N-Acetyl-2-aminooctanoic acid

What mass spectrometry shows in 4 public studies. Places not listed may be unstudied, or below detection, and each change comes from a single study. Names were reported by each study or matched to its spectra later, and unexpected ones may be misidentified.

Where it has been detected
- blood plasma (Homo sapiens): 2 studies
- blood serum (Homo sapiens): 2 studies
- blood plasma (Mus musculus): 2 studies
- blood serum (Homo sapiens with Plasmodium falciparum): 1 study

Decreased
- serum of children | Plasmodium falciparum malaria vs before infection | 1.7× (n=99)